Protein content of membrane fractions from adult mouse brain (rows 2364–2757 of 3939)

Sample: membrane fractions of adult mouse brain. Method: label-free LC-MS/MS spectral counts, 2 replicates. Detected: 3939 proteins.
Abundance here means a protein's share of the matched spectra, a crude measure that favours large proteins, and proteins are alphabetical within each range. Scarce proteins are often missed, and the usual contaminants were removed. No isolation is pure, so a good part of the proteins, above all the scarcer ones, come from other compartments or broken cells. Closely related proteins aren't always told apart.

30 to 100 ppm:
- Abhd4 [Q8VD66]
- Abi2 [P62484]
- ACTC1 [P68032]
- Acvr1b [P80202]
- Adck5 [Q80V03]
- Adh5 [P28474]
- Adra2a [Q01338]
- ADSS2 [P30520]
- Afg1l [Q3V384]
- Agap1 [Q8BXK8]
- Aida [Q8C4Q6]
- Aimp1 [P31230]
- Aimp2 [Q8R010]
- Ankib1 [Q6ZPS6]
- Ano10 [Q8BH79]
- Api5 [O35841]
- Arc [Q63053]
- Arfgef1 [G3X9K3]
- Arfgef3 [Q3UGY8]
- Arl6ip1 [Q9JKW0]
- Arl8a [Q8VEH3]
- Arpc5l [Q9D898]
- Atp11c [Q9QZW0]
- Atp5f1e [P29418]
- Atp5mj [P56379]
- Atp7a [Q64430]
- Bcam [Q9R069]
- Bcap29 [Q61334]
- Bckdhb [P35738]
- Bckdk [O55028]
- Brinp2 [Q6DFY8]
- C1qc [Q02105]
- C1QL3 [Q5VWW1]
- C1qtnf4 [Q8R066]
- Ca10 [P61215]
- CACNG3 [O60359]
- Calcoco1 [Q8CGU1]
- Camk4 [P08414]
- Capns1 [O88456]
- Cars2 [Q8BYM8]
- Casd1 [Q7TN73]
- Ccdc90b [Q8C3X2]
- Ccm2 [Q8K2Y9]
- Cd34 [Q64314]
- Cdc42ep1 [Q91W92]
- Cdh12 [Q5RJH3]
- Cdh7 [Q8BM92]
- Cdh8 [O54800]
- Cdk17 [Q8K0D0]
- Cemip2 [Q5FWI3]
- Cers1 [P27545]
- Cers2 [Q924Z4]
- Cfl2 [P45591]
- Chmp2b [Q8BJF9]
- Chmp4b [Q9D8B3]
- Chrm1 [P12657]
- Cisd3 [B1AR13]
- Clpp [O88696]
- CLPX [O76031]
- Clta [O08585]
- Cmip [Q9D486]
- Cmpk2 [Q3U5Q7]
- Cmtm5 [Q9D6G9]
- Cnnm4 [Q69ZF7]
- Cnpy2 [Q9QXT0]
- Coa3 [Q9D2R6]
- Comt [O88587]
- Cops3 [O88543]
- Cops5 [O35864]
- Coq7 [P97478]
- Cox15 [Q8BJ03]
- Cpeb3 [Q7TN99]
- Cpne2 [P59108]
- Cpne9 [Q1RLL3]
- Cr1l [Q64735]
- Crip2 [Q9DCT8]
- Crot [Q9DC50]
- CSNK1E [P49674]
- Csnk2a2 [O54833]
- CSNK2B [P67870]
- Cxadr [P97792]
- DAD1 [P61803]
- Dag1 [Q62165]
- Daglb [Q91WC9]
- Dars2 [Q8BIP0]
- Ddx17 [Q501J6]
- Ddx19a [Q61655]
- Dennd11 [Q0PGW2]
- Dhrs13 [Q5SS80]
- Dmac2l [Q9CRA7]
- Dmtn [Q9WV69]
- Dnajb1 [Q9QYJ3]
- Dnajb12 [Q9QYI4]
- DNAJC7 [Q99615]
- Dnm1 [P39053]
- Dsp [E9Q557]
- Dtymk [P97930]
- Dusp15 [Q8R4V2]
- DYNLL1 [P63167]
- Dzank1 [Q8C008]
- Ecsit [Q9QZH6]
- Edc4 [Q3UJB9]
- Edil3 [O35474]
- Eef1b [O70251]
- Efhd2 [Q4FZY0]
- Efnb1 [P52795]
- Ehbp1 [Q69ZW3]
- Eif2a [Q8BJW6]
- Eif2s2 [Q99L45]
- Elapor1 [A2AFS3]
- Elavl1 [B5DF91]
- Elavl4 [O09032]
- Eloc [P83940]
- Emc7 [Q9EP72]
- Eml2 [Q7TNG5]
- Endog [O08600]
- Epdr1 [Q99M71]
- Epn1 [Q80VP1]
- Ethe1 [Q9DCM0]
- Exoc6 [Q8R313]
- Extl2 [Q9ES89]
- EXTL3 [O43909]
- Fabp7 [P51880]
- Fam241b [Q9D882]
- Fam98a [Q3TJZ6]
- Fdxr [Q61578]
- Flii [Q9JJ28]
- Flrt3 [B1H234]
- Fubp1 [Q32PX7]
- FUNDC2 [Q9BWH2]
- G6pc3 [Q6NSQ9]
- Gabra2 [P23576]
- Gabra5 [Q8BHJ7]
- Galc [P54818]
- GALNT17 [Q6IS24]
- Gjc3 [Q921C1]
- Glb1 [P23780]
- Gna12 [P27600]
- Gng12 [Q9DAS9]
- Gng7 [Q61016]
- Golph3 [Q9CRA5]
- Gosr1 [O88630]
- Gosr2 [O35166]
- Gpc5 [Q8CAL5]
- Grhpr [Q91Z53]
- Gria1 [P23818]
- GSPT1 [P15170]
- Gsta4 [P24472]
- Gstm7 [Q80W21]
- Gstz1 [Q9WVL0]
- Guf1 [Q8C3X4]
- Hacl1 [Q9QXE0]
- Hax1 [O35387]
- Hccs [P53702]
- Hdac6 [Q9Z2V5]
- Hecw1 [Q8K4P8]
- Hgs [Q99LI8]
- Hp1bp3 [Q3TEA8]
- HS2ST1 [Q7LGA3]
- Hspa13 [Q8BM72]
- Iba57 [Q8CAK1]
- Icmt [Q9EQK7]
- Il6st [Q00560]
- Impdh2 [P24547]
- Inpp5j [P59644]
- Irgm1 [Q60766]
- Itch [Q8C863]
- Kcna3 [P15384]
- KPNA4 [O00629]
- Lamp2 [P17047]
- Lifr [P42703]
- Lin7c [O88952]
- Lman2l [P59481]
- Lmf1 [Q3U3R4]
- Lmnb1 [P14733]
- Lpar1 [P61793]
- Lpcat2 [Q8BYI6]
- Lrp4 [Q8VI56]
- Lrrn1 [Q32Q07]
- LRRTM3 [Q86VH5]
- Lxn [P70202]
- Macrod1 [Q922B1]
- Maip1 [Q6AY04]
- Man1b1 [A2AJ15]
- MAP1LC3B2/MAP1LC3B [A6NCE7]
- Map7 [O88735]
- Mark4 [Q8CIP4]
- Mcat [Q8R3F5]
- Mdga1 [P85171]
- Mesd [Q9ERE7]
- Metap2 [O08663]
- Mfge8 [P21956]
- Mif [P30904]
- Mindy1 [Q76LS9]
- Mipep [A6H611]
- Mmaa [Q8C7H1]
- Mob4 [Q6PEB6]
- Mon1a [Q6PDG8]
- Mrpl15 [Q9CPR5]
- Mrpl37 [Q921S7]
- Mrpl44 [Q9CY73]
- Mrpl46 [Q9EQI8]
- Mrpl9 [Q99N94]
- Mrps2 [Q924T2]
- Mrps26 [Q80ZS3]
- Mrps30 [Q9D0G0]
- Mrps34 [Q9JIK9]
- Mrrf [Q9D6S7]
- Msrb2 [Q4FZX5]
- mt-Co3 [P00416]
- mt-Nd2 [P03893]
- Mtpap [Q9D0D3]
- Myadm [O35682]
- Nacad [Q5SWP3]
- Nadk2 [Q8C5H8]
- Nalcn [Q6Q760]
- Nap1l1 [P28656]
- Nat8l [D3ZVU9]
- Naxe [Q8K4Z3]
- NCALD [P61601]
- Nckap1l [Q8K1X4]
- NCS1 [P62166]
- Ndufaf3 [Q9JKL4]
- Ndufb1 [P0DN34]
- Nedd4l [Q8CFI0]
- Neto2 [C6K2K4]
- Nherf2 [Q9JHL1]
- Nif3l1 [Q9EQ80]
- Nipsnap3b [Q9CQE1]
- Npr2 [P16067]
- Nrdc [Q8BHG1]
- Nrn1 [O08957]
- Nsmf [Q99NF2]
- Nudt3 [Q9JI46]
- Opalin [Q7M750]
- Oxsm [Q9D404]
- P2rx7 [Q9Z1M0]
- Pak3 [Q61036]
- Pals1 [B4F7E7]
- Panx2 [Q6IMP4]
- Parl [Q5XJY4]
- Pdcd6 [P12815]
- Pde1a [Q61481]
- Pde8a [O88502]
- Pdlim5 [Q8CI51]
- Pfn2 [Q9JJV2]
- Phyhip [Q568Z9]
- Pigo [Q9JJI6]
- Pik3r1 [P26450]
- Pld1 [Q9Z280]
- Plekha7 [Q3UIL6]
- Pllp [Q9DCU2]
- Plpbp [Q9Z2Y8]
- Plppr2 [Q6W5G4]
- Porcn [Q9JJJ7]
- Ppm1a [P49443]
- Ppme1 [Q4FZT2]
- Ppp1r12c [Q3UMT1]
- Ppp2r5b [Q6PD28]
- Pptc7 [Q6NVE9]
- Prkag1 [O54950]
- Prpsap2 [O08618]
- Prrc2a [Q7TSC1]
- Prrt1 [O35449]
- Psma3 [O70435]
- Psma4 [P21670]
- Psmb2 [Q9R1P3]
- Psmb3 [P40112]
- Psmb4 [P99026]
- PSMC5 [P62195]
- Ptgs1 [P22437]
- Ptk2 [P34152]
- Ptpmt1 [Q66GT5]
- PTPN4 [P29074]
- Ptprc [P06800]
- PUM1 [Q14671]
- Pvalb [P32848]
- Uncharacterized protein C2orf72 homolog (Q9CYS6)
- RAB30 [Q15771]
- Rab39b [Q8BHC1]
- Rab3b [Q63941]
- Rab8a [P35280]
- Rabl6 [Q5U3K5]
- Ralb [Q9JIW9]
- Rell2 [Q8BRJ3]
- Retreg3 [Q9CQV4]
- Rgs14 [P97492]
- Rnf214 [Q8BFU3]
- RO60 [O08848]
- Rock1 [P70335]
- Rpl29 [P47915]
- Rpl35 [P17078]
- RPS24 [P62847]
- RPS28 [P62857]
- Rras [D3Z8L7]
- Rtn4rl2 [Q7M6Z0]
- Rundc3a [O08576]
- Ruvbl1 [P60122]
- S1pr5 [Q91X56]
- Sars2 [Q9JJL8]
- Sash1 [P59808]
- Sco1 [Q5SUC9]
- Sdf2 [Q9DCT5]
- Sdf2l1 [Q9ESP1]
- Sema4f [Q9Z123]
- Serinc1 [Q9QZI8]
- Serpinh1 [P19324]
- Sh3glb1 [Q6AYE2]
- Sidt1 [Q6AXF6]
- Sik3 [Q6P4S6]
- Slc12a4 [Q63632]
- Slc13a3 [Q91Y63]
- Slc15a2 [Q9ES07]
- Slc24a3 [Q99PD7]
- Slc25a32 [Q8BMG8]
- Slc33a1 [Q6AYY8]
- Slc38a2 [Q8CFE6]
- Slc6a2 [O55192]
- Slc7a1 [Q09143]
- Slitrk4 [Q810B8]
- Smdt1 [Q9DB10]
- SNCB [Q16143]
- Snx14 [Q8BHY8]
- Snx4 [Q91YJ2]
- Sphkap [Q6NSW3]
- Spred1 [Q924S8]
- Sri [Q6P069]
- Srp68 [Q8BMA6]
- Stk11ip [Q3TAA7]
- Stk24 [B0LT89]
- Strap [Q5XIG8]
- STRIP1 [Q5VSL9]
- Strn3 [P58405]
- Stum [Q0VBF8]
- Stx18 [Q8VDS8]
- Stx4 [P70452]
- Stx5 [Q8K1E0]
- Taco1 [Q8K0Z7]
- Tars3 [Q8BLY2]
- Tcerg1 [Q8CGF7]
- Tesc [Q9JKL5]
- Thop1 [Q8C1A5]
- Tmcc1 [Q69ZZ6]
- Tmco1 [Q5I0H4]
- TMED2 [Q15363]
- TMED4 [Q7Z7H5]
- Tmem106b [Q80X71]
- Tmem126a [Q9D8Y1]
- Tmem135 [Q9CYV5]
- Tmem14c [Q9CQN6]
- Tmem160 [Q9D938]
- Tmem177 [Q8BPE4]
- Tmem245 [B1AZA5]
- Tmem63c [Q8CBX0]
- Tnfrsf21 [Q9EPU5]
- Tomm34 [Q9CYG7]
- Tpd52 [Q62393]
- Tpp1 [O89023]
- Trappc12 [Q8K2L8]
- Trappc14 [Q3UTZ3]
- TRAPPC5 [Q8IUR0]
- Tsc1 [Q9EP53]
- Tsg101 [Q61187]
- Tspan7 [Q62283]
- Tubgcp2 [Q921G8]
- Tubgcp3 [P58854]
- Txnl1 [Q8CDN6]
- Txnrd1 [Q9JMH6]
- Ube2j1 [Q9JJZ4]
- UBE2L3 [P68036]
- UBE2N [P61088]
- Ubxn4 [Q8VCH8]
- Ugcg [O88693]
- Unc13c [Q8K0T7]
- Uqcr10 [Q8R1I1]
- Use1 [Q9CQ56]
- USO1 [O60763]
- Usp15 [Q8R5H1]
- Usp24 [B1AY13]
- Vamp7 [P70280]
- Vangl2 [P84889]
- Vmp1 [Q99KU0]
- Vps4a [Q793F9]
- Vps9d1 [Q8C190]
- Vti1a [O89116]
- Washc4 [Q3UMB9]
- Wdr11 [Q8K1X1]
- Wdr45b [Q9CR39]
- Xkr4 [Q5GH67]
- Xpnpep3 [B7ZMP1]
- Yes1 [Q04736]
- Yif1b [Q6PEC3]
- Zc2hc1a [Q8BJH1]
- Zyg11b [Q3UFS0]